# NRPB1 – DNA-directed RNA polymerase II subunit RPB1 in Arabidopsis thaliana

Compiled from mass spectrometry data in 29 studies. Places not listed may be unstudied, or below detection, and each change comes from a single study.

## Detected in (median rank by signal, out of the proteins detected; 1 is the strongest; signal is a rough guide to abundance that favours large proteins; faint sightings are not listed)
- whole plant [#2100 of 7700 (2 studies, 810 to 3400)]
- cultured cells [#1900 of 5100 (2 studies, 1700 to 2000)]
- cell suspension culture [#1900 of 4800 (1 study)]
- seedling [#2000 of 5000 (8 studies, middle half 1500 to 3100)]
- root [#2900 of 6600 (5 studies, 910 to 4100)]
- mature pollen [#2200 of 3700 (1 study)]
- leaf [#2400 of 4300 (1 study)]
- seed [#4000 of 7800 (1 study)]

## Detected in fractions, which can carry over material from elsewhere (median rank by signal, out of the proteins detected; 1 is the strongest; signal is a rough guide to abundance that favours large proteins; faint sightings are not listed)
- leaf nuclei, nuclear extract [#78 of 1600 (1 study)]
- inflorescence, nuclei-enriched extract [#180 of 3200 (1 study)]
- seed, polysomes [#1400 of 6400 (1 study)]

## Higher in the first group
- Arabidopsis thaliana Col-0 plants; nitrogen starvation vs control with nitrogen: 1.6x (n=4)
- Arabidopsis thaliana plants; nitrogen starvation vs control with nitrogen, in atg5 knockout: 1.5x (n=4)

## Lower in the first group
- seeds of Arabidopsis thaliana accession Cvi-0; imbibed (48 h) vs after-ripened seeds, monosomal fraction: 6.2x (n=3)
- seeds of Arabidopsis thaliana accession Cvi-0 vs seeds of Arabidopsis thaliana accession Col-0; Cvi-0 vs Col-0, imbibed seeds, monosomal fraction: 5x (n=3)
- seeds of Arabidopsis thaliana accession Cvi-0 vs seeds of Arabidopsis thaliana accession Col-0; Cvi-0 vs Col-0, imbibed seeds, polysomal fraction: 2.7x (n=3)

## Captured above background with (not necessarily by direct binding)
- anti-GFP pull-downs from leaves of adult Arabidopsis thaliana plants inoculated with Pseudomonas syringae pv. tomato DC3000 hrcC-; YFP-RH3 pull-down vs untransformed control, Pst DC3000 hrcC- inoculated: 3.3x (n=3)
- formaldehyde-crosslinked seedlings of Arabidopsis thaliana, snRNA pull-downs with biotinylated antisense oligonucleotides; U1 snRNA pull-down vs lacZ control oligonucleotide: quantified only in U1 snRNA (n=3)
- click-enriched newly synthesized proteins from Arabidopsis thaliana seedlings; AHA-labelled click enrichment vs no-AHA control: 4.1x (n=4)
- GFP-trap pull-downs from nuclei of Arabidopsis thaliana shoot tissue; CHR4 pull-down vs YFP alone: 3.7x (n=3)

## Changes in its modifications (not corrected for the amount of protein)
- K1267 ubiquitination (K-ε-GG) (P18616): 10-day-old Arabidopsis thaliana seedlings; dexamethasone (10 µM, 6 h, VND7 induction) vs mock, in VND7-VP16-GR line: 1.8x higher (n=4)
- S1734 phosphorylation (P18616): Arabidopsis thaliana suspension cell cultures; phosphate vs phosphate-starved: 2.7x lower (n=4)
- S1740 phosphorylation (P18616): Arabidopsis thaliana suspension cell cultures; phosphate vs phosphate-starved: 2.9x lower (n=4)